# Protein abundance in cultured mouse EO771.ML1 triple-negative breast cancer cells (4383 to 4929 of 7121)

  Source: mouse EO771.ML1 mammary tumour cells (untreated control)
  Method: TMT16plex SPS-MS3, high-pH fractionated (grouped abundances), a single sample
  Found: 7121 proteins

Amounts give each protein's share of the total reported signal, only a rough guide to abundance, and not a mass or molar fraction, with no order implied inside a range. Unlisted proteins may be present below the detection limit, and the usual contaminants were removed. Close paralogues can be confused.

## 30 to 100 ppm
Gene	Name
1300018J18Rik	1300018J18Rik protein
1600027N09Rik	MRG-binding protein
2310022B05Rik	Uncharacterized protein C1orf198 homolog
2700049A03Rik	RIKEN cDNA 2700049A03 gene
4931406P16Rik	DUF4745 domain-containing protein
A0A068F126	Glyco-gag polyprotein
Abcb8	Mitochondrial potassium channel ATP-binding subunit
Acox1	Peroxisomal acyl-coenzyme A oxidase 1
Acp1	Acid phosphatase 1, soluble
Acp2	Lysosomal acid phosphatase
Adamtsl3	ADAMTS-like 3
Adat2	tRNA-specific adenosine deaminase 2
Adat3	Probable inactive tRNA-specific adenosine deaminase-like protein 3
Ado	2-aminoethanethiol dioxygenase
Aff1	AF4/FMR2 family member 1
Aff4	AF4/FMR2 family member 4
Agpat5	1-acyl-sn-glycerol-3-phosphate acyltransferase epsilon
Ahdc1	Transcription factor Gibbin
AI314976	Macro domain-containing protein
Aldh3a2	Aldehyde dehydrogenase
Ankib1	RBR-type E3 ubiquitin transferase
Ankrd10	Ankyrin repeat domain-containing protein 10
Ankrd39	Ankyrin repeat domain 39
Ano6	Anoctamin-6
Antxr2	Anthrax toxin receptor
Apbb2	Amyloid-beta A4 precursor protein-binding family B member 2
Aplf	Aprataxin and PNK-like factor
Arfip2	Arfaptin-2
Arhgap9	Rho GTPase-activating protein 9
Arhgef10l	Rho guanine nucleotide exchange factor 10-like protein
Arl6ip5	PRA1 family protein 3
Armc9	LisH domain-containing protein ARMC9
Arpp19	cAMP-regulated phosphoprotein 19
Asf1a	Histone chaperone ASF1A
Atox1	Copper transport protein ATOX1
Atp2b4	Plasma membrane calcium-transporting ATPase 4
Atp6ap1	Uncharacterized protein
Atp6v1g1	V-type proton ATPase subunit G
B4galt1	Uncharacterized protein
Bach1	Transcription regulator protein BACH1
Baz2b	Bromodomain adjacent to zinc finger domain protein 2B
BC035947	BC035947 protein
Bcl2l13	Bcl-2-like protein 13
Bcl7a	B-cell CLL/lymphoma 7 protein family member A
Bcl9l	B-cell CLL/lymphoma 9-like protein
Bcs1l	Mitochondrial chaperone BCS1
Bloc1s5	Biogenesis of lysosome-related organelles complex 1 subunit 5
Bltp3b	Bridge-like lipid transfer protein family member 3B
Bmi1	MCG9550, isoform CRA_a
Bmpr1a	Bone morphogenetic protein receptor type-1A
Bmpr2	Bone morphogenetic protein receptor type-2
Bnip1	Vesicle transport protein SEC20
Bnip2	BCL2/adenovirus E1B 19 kDa protein-interacting protein 2
Bora	Protein aurora borealis
Brap	BRCA1-associated protein
Brd1	Bromodomain-containing protein 1
Brms1l	Breast cancer metastasis-suppressor 1-like protein
Brox	BRO1 domain-containing protein BROX
Btbd1	BTB (POZ) domain containing 1
C130039O16Rik	ELM2 and Myb/SANT-like domain-containing 1
Cadm4	Cell adhesion molecule 4
Calm2	Calmodulin-2
Card19	Caspase recruitment domain-containing protein 19
Card6	CARD domain-containing protein
Casp6	Uncharacterized protein
Ccdc134	Coiled-coil domain-containing protein 134
Ccdc30	Coiled-coil domain-containing protein 30
Ccdc77	Coiled-coil domain-containing protein 77
Cchcr1	Uncharacterized protein
Ccl2	C-C motif chemokine
Ccnl1	Cyclin-L1
Cd9	CD9 antigen
Cdc42bpa	Non-specific serine/threonine protein kinase
Cdc42ep4	Cdc42 effector protein 4
Cdk7	Cyclin-dependent kinase 7
Cdkal1	Threonylcarbamoyladenosine tRNA methylthiotransferase
Cdkl5	Cyclin-dependent kinase-like 5
Cebpb	CCAAT/enhancer-binding protein beta
Cenpk	Centromere protein K
Cep41	Centrosomal protein of 41 kDa
Cfap298	Cilia- and flagella-associated protein 298
Cfap36	Cilia- and flagella-associated protein 36
Cfap418	Cilia- and flagella-associated protein 418
Chchd2	Coiled-coil-helix-coiled-coil-helix domain-containing protein 2
Chmp5	Charged multivesicular body protein 5
Chst14	Carbohydrate sulfotransferase 14
Chtop	Chromatin target of PRMT1 protein
Cks1b	Cyclin-dependent kinases regulatory subunit 1
Cldnd1	Claudin domain-containing protein 1
Clk1	Dual specificity protein kinase CLK1
Clk2-scamp3	Secretory carrier-associated membrane protein
Clta	Clathrin light chain
Cltb	Clathrin light chain
Cmc1	COX assembly mitochondrial protein
Cmc2	COX assembly mitochondrial protein 2 homolog
Cnnm3	Metal transporter CNNM3
Cnnm4	Metal transporter CNNM4
Cnot6l	CCR4-NOT transcription complex subunit 6-like
Cnpy4	Protein canopy homolog 4
Coa3	Cytochrome c oxidase assembly factor 3 homolog, mitochondrial
Coa6	Cytochrome c oxidase assembly factor 6 homolog
Coa8	Cytochrome c oxidase assembly factor 8
Col3a1	Fibrillar collagen NC1 domain-containing protein
Copz1	Coatomer subunit zeta
COX2	Cytochrome c oxidase subunit 2
Cox5b	Cytochrome c oxidase subunit 5B, mitochondrial
Crtap	Cartilage-associated protein
Ctif	CBP80/20-dependent translation initiation factor
Ctsa	Carboxypeptidase
Ctu2	Cytoplasmic tRNA 2-thiolation protein 2
Cwc27	Spliceosome-associated protein CWC27 homolog
Cxxc1	Uncharacterized protein
Cyp4f16	Uncharacterized protein
D17Wsu92e	Protein ILRUN
Dab2ip	Disabled homolog 2-interacting protein
Dbi	Diazepam binding inhibitor
Dctd	Deoxycytidylate deaminase
Dctn5	Dynactin subunit 5
Ddx55	RNA helicase
Dhcr24	Delta(24)-sterol reductase
Dhrs13	Dehydrogenase/reductase SDR family member 13
Dhrs7b	Dehydrogenase/reductase SDR family member 7B
Dhx58	ATP-dependent RNA helicase DHX58
Dlg5	Disks large homolog 5
Dnaaf9	Dynein axonemal assembly factor 9
Dnajc15	DnaJ homolog subfamily C member 15
Dnph1	5-hydroxymethyl-dUMP N-hydrolase
Dph5	Diphthine methyl ester synthase
Dpp8	Dipeptidyl peptidase 8
Dtd1	D-aminoacyl-tRNA deacylase 1
Dus1l	tRNA-dihydrouridine(16/17) synthase [NAD(P)(+)]-like
Dusp3	Dual specificity protein phosphatase
Dync2i1	Cytoplasmic dynein 2 intermediate chain 1
Dynlt1	Dynein light chain Tctex-type 1
Eapp	Uncharacterized protein
Echdc3	Enoyl-CoA hydratase domain-containing protein 3, mitochondrial
Ecm1	Extracellular matrix protein 1
Eef2k	Eukaryotic elongation factor 2 kinase
Efcab7	EF-hand calcium-binding domain-containing protein 7
Egln1	Egl nine homolog 1
Eif2d	Eukaryotic translation initiation factor 2D
Elovl1	Elongation of very long chain fatty acids protein
Elp5	Elongator complex protein 5
Emc7	Endoplasmic reticulum membrane protein complex subunit 7
Epha5	Ephrin type-A receptor 5
Erf	ETS domain-containing transcription factor ERF
Eri3	Eri3 protein
Exd2	Exonuclease 3'-5' domain-containing protein 2
Exog	Nuclease EXOG, mitochondrial
Exosc1	Exosome complex component CSL4
Exosc5	Exosome complex component RRP46
Ext2	Exostosin-2
Faah	Amidase domain-containing protein
Fam117b	Protein FAM117B
Fam120c	Constitutive coactivator of PPAR-gamma-like protein 2
Fam171a1	Family with sequence similarity 171, member A1
Fam210a	Protein FAM210A
Fastkd5	FAST kinase domain-containing protein 5, mitochondrial
Fbh1	F-box DNA helicase 1
Fbxl15	F-box/LRR-repeat protein 15
Fbxo3	F-box only protein 3
Fchsd2	F-BAR and double SH3 domains protein 2
Fdxr	NADPH:adrenodoxin oxidoreductase, mitochondrial
Fem1b	Protein fem-1 homolog B
Fhl3	Four and a half LIM domains protein 3
Fkbp7	Peptidylprolyl isomerase
Flvcr1	Choline/ethanolamine transporter FLVCR1
Fn1	Uncharacterized protein
Fntb	Protein farnesyltransferase subunit beta
Fosl2	Fos-related antigen 2
Frmd8	FERM domain-containing protein 8
Fsaf1	40S small subunit processome assembly factor 1
Ftsj1	tRNA (cytidine(32)/guanosine(34)-2'-O)-methyltransferase
Fuca2	Plasma alpha-L-fucosidase
Fut8	Alpha-(1,6)-fucosyltransferase
Fyco1	FYVE and coiled-coil domain-containing protein 1
Fyttd1	UAP56-interacting factor
Gatb	Glutamyl-tRNA(Gln) amidotransferase subunit B, mitochondrial
Gatd1	Glutamine amidotransferase-like class 1 domain-containing protein 1
Gcfc2	Intron Large complex component GCFC2
Gdap2	Ganglioside-induced differentiation-associated protein 2
Get4	Golgi to ER traffic protein 4 homolog
Gid4	Glucose-induced degradation protein 4 homolog
Gid8	Glucose-induced degradation protein 8 homolog
Glrx5	Glutaredoxin-related protein 5, mitochondrial
Gm20498	PDZ domain-containing protein
Gmpr2	GMP reductase 2
Gnb2	Guanine nucleotide-binding protein G(I)/G(S)/G(T) subunit beta-2
Gng12	Guanine nucleotide-binding protein subunit gamma
Gng5	Guanine nucleotide-binding protein G(I)/G(S)/G(O) subunit gamma-5
Gnpat	Dihydroxyacetone phosphate acyltransferase
Golm1	Uncharacterized protein
Gpat4	Glycerol-3-phosphate acyltransferase 4
Gpbp1	Vasculin
Gpn3	GPN-loop GTPase 3
Gpr107	Uncharacterized protein
Gspt2	Eukaryotic peptide chain release factor GTP-binding subunit ERF3B
Gsta4	Glutathione S-transferase A4
Gtpbp2	GTP-binding protein 2
Gyg	Glycogenin
H2-K1	H-2 class I histocompatibility antigen, K-B alpha chain
Haus8	HAUS augmin-like complex subunit 8
Hdhd2	Haloacid dehalogenase-like hydrolase domain-containing protein 2
Hif1an	Hypoxia-inducible factor 1-alpha inhibitor
Hmgn2	Hmgn2 protein
Hps3	Hermansky-Pudlak syndrome 3 protein homolog
Hsd17b7	3-keto-steroid reductase/17-beta-hydroxysteroid dehydrogenase 7
Hsf1	Heat shock transcription factor 1 gammaalpha isoform
Hspb8	Heat shock protein beta-8
Htra1	Serine protease HTRA1
Hus1	Checkpoint protein HUS1
Hyls1	Centriolar and ciliogenesis-associated protein HYLS1
Ice1	Little elongation complex subunit 1
Ifih1	Melanoma differentiation-associated protein 5
Ift27	Intraflagellar transport protein 27 homolog
Igf1r	Tyrosine-protein kinase receptor
Igtp	Immunity-related GTPase family M protein 3
Il2rg	Predicted gene 20489
Ilvbl	Acetolactate synthase-like protein
Ints15	Integrator complex subunit 15
Iscu	Iron-sulfur cluster assembly enzyme ISCU
Isg20	Exonuclease domain-containing protein
Itfg2	KICSTOR complex protein ITFG2
Jmy	Junction-mediating and -regulatory protein
Kcmf1	E3 ubiquitin-protein ligase KCMF1
Kctd10	BTB/POZ domain-containing adapter for CUL3-mediated RhoA degradation protein 3
Kctd17	MCG13350, isoform CRA_b
Kctd5	MKIAA4250 protein
Kif21b	Kinesin-like protein KIF21B
Klf13	Krueppel-like factor 13
Klhdc3	Kelch domain-containing protein 3
Lgalsl	Galectin-related protein
Lipa	Lipase
Lmbrd1	Lysosomal cobalamin transport escort protein LMBD1
Lpin3	MKIAA4023 protein
Lrrc45	Leucine-rich repeat-containing protein 45
Lrrc49	Leucine-rich repeat-containing protein 49
Lrrc8c	Volume-regulated anion channel subunit LRRC8C
Lsm6	U6 snRNA-associated Sm-like protein LSm6
Lyrm4	LYR motif-containing protein 4
Lzic	Protein LZIC
Maea	E3 ubiquitin-protein transferase MAEA
Maged1	MAGE domain-containing protein
Mapk6	Mitogen-activated protein kinase 6
Mapk8	Mitogen-activated protein kinase
Mars2	Methionine-tRNA synthetase 2 (Mitochondrial)
Mast3	Microtubule-associated serine/threonine-protein kinase 3
Mbd1	Methyl-CpG-binding domain protein 1
Mcrs1	Microspherule protein 1
Mecp2	Methyl-CpG-binding protein 2
Med10	Mediator of RNA polymerase II transcription subunit 10
Med15	Mediator of RNA polymerase II transcription subunit 15
Med8	Mediator of RNA polymerase II transcription subunit 8
Men1	Menin
Mesd	LRP chaperone MESD
Mettl1	tRNA (guanine-N(7)-)-methyltransferase
Mettl17	Methyltransferase-like protein 17, mitochondrial
Mettl2	tRNA N(3)-cytidine methyltransferase METTL2
Mfap1b	Microfibrillar-associated protein 1B
Mgarp	Protein MGARP
Mgat1	Mannoside acetylglucosaminyltransferase 1, isoform CRA_a
Mgme1	Mitochondrial genome maintenance exonuclease 1
Mink1	Misshapen-like kinase 1
Mnd1	Meiotic nuclear division protein 1 homolog
Mocos	Molybdenum cofactor sulfurase
Mrpl21	Large ribosomal subunit protein bL21m
Mrpl28	Large ribosomal subunit protein bL28m
Mrpl42	Large ribosomal subunit protein mL42
Mrpl50	Large ribosomal subunit protein mL50
Mrpl55	Large ribosomal subunit protein mL55
Mrpl57	Large ribosomal subunit protein mL63
Mrpl9	Mitochondrial ribosomal protein L9
Mrtfa	Myocardin-related transcription factor A
Msmo1	Methylsterol monooxygenase 1
Mtcl1	Microtubule cross-linking factor 1
Mtpn	Myotrophin
Mtrr	Methionine synthase reductase
Mybl2	Myb-related protein B
Naa40	N-alpha-acetyltransferase 40
Naaa	Uncharacterized protein
Nab2	NGFI-A-binding protein 2
Naf1	H/ACA ribonucleoprotein complex non-core subunit NAF1
Nagk	N-acetylglucosamine kinase, isoform CRA_c
Nars2	AA_TRNA_LIGASE_II domain-containing protein
Nat2	Arylamine N-acetyltransferase 2
Naxd	ATP-dependent (S)-NAD(P)H-hydrate dehydratase
Nbeal1	Neurobeachin-like 1
Nck2	Cytoplasmic protein NCK2
Ndufa7	NADH dehydrogenase [ubiquinone] 1 alpha subcomplex subunit 7
Ndufaf6	NADH dehydrogenase (ubiquinone) complex I, assembly factor 6
Ndufb5	Uncharacterized protein
Ndufs6	NADH dehydrogenase [ubiquinone] iron-sulfur protein 6, mitochondrial
Necap2	Adaptin ear-binding coat-associated protein 2
Nek1	Nek1 protein
Nek6	Serine/threonine-protein kinase Nek6
Nfyb	CBFD_NFYB_HMF domain-containing protein
Ngdn	Neuroguidin
Ngly1	Peptide-N(4)-(N-acetyl-beta-glucosaminyl)asparagine amidase
Nherf2	Na(+)/H(+) exchange regulatory cofactor NHE-RF2
Nhp2	H/ACA ribonucleoprotein complex subunit 2
Nit1	Deaminated glutathione amidase
Nkiras2	NF-kappa-B inhibitor-interacting Ras-like protein 2
Nme1	Nucleoside diphosphate kinase
Nmnat1	Nicotinamide-nucleotide adenylyltransferase
Nmral1	NmrA-like family domain-containing protein 1
Nol12	Nucleolar protein 12
Npat	Protein NPAT
Npc1	NPC intracellular cholesterol transporter 1
Nr2f2	Uncharacterized protein
Nrbf2	Nuclear receptor-binding factor 2
Nsmce4a	Non-structural maintenance of chromosomes element 4
Nt5dc3	5'-nucleotidase domain-containing protein 3
Nubp2	Cytosolic Fe-S cluster assembly factor NUBP2
Nudcd2	NudC domain-containing protein 2
Nup35	Nucleoporin NUP35
Nutf2	NTF2 domain-containing protein
Nxf3	Nuclear RNA export factor 3
Ociad1	OCIA domain-containing protein 1
Ogg1	N-glycosylase/DNA lyase
Ormdl3	ORM1-like protein 3
Osbpl2	Oxysterol-binding protein
Otc	Ornithine transcarbamylase, isoform CRA_a
Otulin	Ubiquitin thioesterase otulin
Pacs2	Phosphofurin acidic cluster sorting protein 2
Paip1	Polyadenylate-binding protein-interacting protein 1
Paip2	Polyadenylate-binding protein-interacting protein 2
Pam16	Mitochondrial import inner membrane translocase subunit TIM16
Parl	Presenilins-associated rhomboid-like protein, mitochondrial
Parp2	Poly [ADP-ribose] polymerase 2
Pcdhgc5	MCG133388, isoform CRA_f
Pcgf2	Polycomb group RING finger protein 2
Pcsk9	Proprotein convertase subtilisin/kexin type 9
Pdcd10	Programmed cell death protein 10
Pdcd6	Programmed cell death protein 6
Pdzd11	PDZ domain-containing protein 11
Pgam5	Serine/threonine-protein phosphatase PGAM5, mitochondrial
Pggt1b	Geranylgeranyl transferase type-1 subunit beta
Pgs1	CDP-diacylglycerol--glycerol-3-phosphate 3-phosphatidyltransferase, mitochondrial
Phf21a	PHD finger protein 21A
Pinx1	PIN2/TERF1-interacting telomerase inhibitor 1
Pip4p2	Type 2 phosphatidylinositol 4,5-bisphosphate 4-phosphatase
Pithd1	PITH domain-containing protein 1
Pld1	Phospholipase
Plscr1	Phospholipid scramblase
Pms2	Mismatch repair endonuclease PMS2
Pnisr	Arginine/serine-rich protein PNISR
Pole2	DNA polymerase epsilon subunit
Polr2d	DNA-directed RNA polymerase II subunit RPB4
Polr2i	DNA-directed RNA polymerase II subunit RPB9
Polr3g	DNA-directed RNA polymerase III subunit RPC7
Pop5	Ribonuclease P/MRP protein subunit POP5
Pot1	Protection of telomeres protein 1
Ppm1l	Protein phosphatase 1L
Ppp1r11	E3 ubiquitin-protein ligase PPP1R11
Ppp1r2	Protein phosphatase inhibitor 2
Ppp2r5a	Serine/threonine-protein phosphatase 2A 56 kDa regulatory subunit alpha isoform
Prkar1b	cAMP-dependent protein kinase type I-beta regulatory subunit
Prpf18	Pre-mRNA-splicing factor 18
Psme3ip1	PSME3-interacting protein
Pstpip1	Proline-serine-threonine phosphatase-interacting protein 1
Ptbp2	Polypyrimidine tract-binding protein 2
Ptp4a2	TYR_PHOSPHATASE_2 domain-containing protein
Ptpmt1	TYR_PHOSPHATASE_2 domain-containing protein
Ptpn9	Tyrosine-protein phosphatase non-receptor type 9
Pttg1ip	Pituitary tumor-transforming gene 1 protein-interacting protein
R3hdm1	R3hdm1 protein
Rab13	Ras-related protein Rab-13
Rab24	Ras-related protein Rab-24
Rab30	Ras-related protein Rab-30
Rab33b	Uncharacterized protein
Rab3a	RAB3A, member RAS oncogene family, isoform CRA_a
Rab3d	RAB3D, member RAS oncogene family, isoform CRA_a
Rab5a	Ras-related protein Rab-5A
Rabl6	Rab-like protein 6
Rad54l2	Helicase ARIP4
Rap1a	Ras-related protein Rap-1A
Rbms1	RNA-binding motif, single-stranded-interacting protein 1
Rcc1l	RCC1-like G exchanging factor-like protein
Rchy1	RING finger and CHY zinc finger domain-containing protein 1
Rcn3	Reticulocalbin-3
Rcsd1	CapZ-interacting protein
Reep4	Receptor expression-enhancing protein 4
Resf1	Retroelement silencing factor 1
Rflnb	Refilin-B
Rfx3	Transcription factor RFX3
Rgs3	Regulator of G-protein signaling 3
Rilpl1	RILP-like protein 1
Riok3	Serine/threonine-protein kinase RIO3
Rnf113a1	Ring finger protein 113A1
Rnf146	E3 ubiquitin-protein ligase RNF146
Rnf2	E3 ubiquitin-protein ligase RING2
Rnf216	E3 ubiquitin-protein ligase RNF216
Rps28	40S ribosomal protein S28
Rps6kb1	Ribosomal protein S6 kinase beta-1
Rpusd3	MCG132976, isoform CRA_b
Rrad	GTP-binding protein
Rraga	Ras-related GTP-binding protein A
Rrn3	RNA polymerase I-specific transcription initiation factor RRN3
Rrp36	Ribosomal RNA-processing protein 36 homolog
Rsrc2	Arginine/serine-rich coiled-coil protein 2
Rtn3	Reticulon-3
Rufy3	Protein RUFY3
Runx2	Runt-related transcription factor 2
Rwdd4	RWD domain-containing protein 4
Rybp	RING1 and YY1-binding protein
Samd4b	Protein Smaug homolog 2
Sar1b	Uncharacterized protein
Sars2	Serine--tRNA ligase, mitochondrial
Sass6	Spindle assembly abnormal protein 6 homolog
Sccpdh	Saccharopine dehydrogenase-like oxidoreductase
Scly	Selenocysteine lyase
Sco2	Protein SCO2 homolog, mitochondrial
Sdc1	Syndecan
Sec62	Translocation protein SEC62
Setdb2	SET domain bifurcated protein 2 variant A.1
Sh3bp2	SH3 domain-binding protein 2
Sike1	Suppressor of IKBKE 1
Sinhcaf	SIN3-HDAC complex-associated factor
Ski	Ski oncogene
Slc22a23	Solute carrier family 22 member 23
Slc25a11	Solute carrier family 25 (Mitochondrial carrier oxoglutarate carrier), member 11, isoform CRA_b
Slc2a1	Solute carrier family 2, facilitated glucose transporter member 1
Slc38a10	Putative sodium-coupled neutral amino acid transporter 10
Slc39a10	Zinc transporter ZIP10
Slc39a13	Solute carrier family 39 (Metal ion transporter), member 13
Slc39a6	Zinc transporter ZIP6
Slc7a6os	Probable RNA polymerase II nuclear localization protein SLC7A6OS
Slfn2	Schlafen family member 2
Smad5	Mothers against decapentaplegic homolog
Smap2	Stromal membrane-associated protein 2
Smg5	Nonsense-mediated mRNA decay factor SMG5
Smurf2	E3 ubiquitin-protein ligase SMURF2
Snx21	Sorting nexin-21
Snx24	Sorting nexin-24
Sowahc	Ankyrin repeat domain-containing protein SOWAHC
Sp140	Sp140 nuclear body protein
Speg	Striated muscle-specific serine/threonine-protein kinase
Spout1	28S rRNA (uridine-N(3))-methyltransferase
Sppl2b	Signal peptide peptidase-like 2B
Spryd3	SPRY domain-containing 3
Srrm1	Serine/arginine repetitive matrix protein 1
Ssna1	Microtubule nucleation factor SSNA1
Ssx2ip	MKIAA0923 protein
Sting1	Stimulator of interferon genes protein
Stk16	Protein kinase domain-containing protein
Stk38l	Serine/threonine-protein kinase 38-like
Stx16	Stx16 protein
Stx17	Syntaxin-17
Stx7	t-SNARE coiled-coil homology domain-containing protein
Stxbp5	Syntaxin-binding protein 5
Styk1	Tyrosine-protein kinase STYK1
Supt4h1a	Transcription elongation factor SPT4-A
Suv39h1	Histone-lysine N-methyltransferase SUV39H1
Synrg	Synergin gamma
Tacc2	Transforming acidic coiled-coil-containing protein 2
Taf3	TAF3 RNA polymerase II, TATA box binding protein (TBP)-associated factor
Taf6l	TAF6-like RNA polymerase II p300/CBP-associated factor-associated factor 65 kDa subunit 6L
Taok3	Serine/threonine-protein kinase TAO3
Tapbp	Ig-like domain-containing protein
Tapt1	Transmembrane anterior posterior transformation protein 1
Tatdn2	MKIAA0218 protein
Tbc1d10b	TBC1 domain family member 10B
Tbc1d25	TBC1 domain family member 25
Tbcc	Tubulin-specific Chaperone C
Tbp	TATA box binding protein, isoform CRA_a
Tecpr1	Tectonin beta-propeller repeat-containing protein 1
Tefm	Transcription elongation factor, mitochondrial
Tep1	Telomerase protein component 1
Tfap4	BHLH domain-containing protein
Tfdp1	Transcription factor
Tgm2	Protein-glutamine gamma-glutamyltransferase 2
Thap11	THAP domain-containing protein 11
Thtpa	Thiamine-triphosphatase
Thyn1	Thymocyte nuclear protein 1
TIAM2	TIAM2
Timm17b	Mitochondrial import inner membrane translocase subunit TIM17
Timm21	Mitochondrial import inner membrane translocase subunit Tim21
Timm9	Mitochondrial import inner membrane translocase subunit Tim9
Timp2	Metalloproteinase inhibitor 2
Tle1	Transducin-like enhancer of split 1, homolog of Drosophila E(Spl)
Tm7sf3	Transmembrane 7 superfamily member 3
Tmco1	Calcium load-activated calcium channel
Tmem106b	Transmembrane protein 106B
Tmem126b	Complex I assembly factor TMEM126B, mitochondrial
Tmem135	Transmembrane protein 135
Tmem263	Transmembrane protein 263
Tmx2	Thioredoxin-related transmembrane protein 2
Top3b	DNA topoisomerase
Trim59	Tripartite motif-containing protein 59
Trim65	E3 ubiquitin-protein ligase TRIM65
Trp53rka	non-specific serine/threonine protein kinase
Tsen54	tRNA-splicing endonuclease subunit Sen54
Tspan9	Tetraspanin-9
Tsta3	Tissue specific transplantation antigen P35B
Ttc5	Uncharacterized protein
Tti1	TELO2-interacting protein 1 homolog
Tti2	TELO2-interacting protein 2
Ttl	Tubulin--tyrosine ligase
Tubb4a	Tubulin beta-4A chain
Txndc15	Thioredoxin domain-containing protein 15
Txndc17	Thioredoxin domain-containing protein 17
Txnrd3	Thioredoxin reductase 3
Ubac1	Ubiquitin-associated domain-containing protein 1
Ubac2	Ubiquitin-associated domain-containing protein 2
Ube2d1	Ubiquitin-conjugating enzyme E2 D1
Ubl5	Ubiquitin-like protein 5
Ubl7	Ubiquitin-like 7 (Bone marrow stromal cell-derived)
Ugt1a7	UDP-glucuronosyltransferase 1A7
Uhrf2	E3 ubiquitin-protein ligase UHRF2
Ung	Uracil-DNA glycosylase
Unkl	Putative E3 ubiquitin-protein ligase UNKL
Uprt	Uracil phosphoribosyltransferase homolog
Uqcc1	Ubiquinol-cytochrome c reductase complex assembly factor 1
Uqcc2	Ubiquinol-cytochrome c reductase complex assembly factor 2
Usp3	Ubiquitin carboxyl-terminal hydrolase 3
Usp38	MKIAA1891 protein
Vamp5	Vesicle-associated membrane protein 5
Vps25	Vacuolar protein-sorting-associated protein 25
Vps26c	Vacuolar protein sorting-associated protein 26C
Vps37a	Vacuolar protein sorting-associated protein 37A
Vps8	Vacuolar protein sorting-associated protein 8 homolog
Vti1a	Vesicle transport through interaction with t-SNAREs homolog 1A
Wac	WW domain-containing adapter protein with coiled-coil
Wbp2	WW domain-binding protein 2
Wbscr22	Williams Beuren syndrome chromosome region 22
Wdfy1	WD repeat and FYVE domain-containing protein 1
Wdr37	WD repeat-containing protein 37
Wdr53	WD repeat-containing protein 53
Wdr89	WD repeat-containing protein 89
Wipf2	WAS/WASL-interacting protein family member 2
Wipi1	WD repeat domain phosphoinositide-interacting protein 1
Wrap53	Telomerase Cajal body protein 1
Xaf1	XIAP-associated factor 1
Xiap	E3 ubiquitin-protein ligase XIAP
Xlr	MCG115120, isoform CRA_a
Yeats2	YEATS domain-containing protein 2
Yeats4	YEATS domain-containing protein 4
Zbtb44	Zinc finger and BTB domain-containing protein 44
Zc2hc1a	Zinc finger C2HC domain-containing protein 1A
Zfhx3	Zinc finger homeobox protein 3
Zfp91	E3 ubiquitin-protein ligase ZFP91
Zfyve26	Zinc finger FYVE domain-containing protein 26
Znf143	Zinc finger protein 143
Znf318	Zinc finger protein 318
Znf608	Zinc finger protein 608
Znf655	Zinc finger protein 655
Znf706	Zinc finger protein 706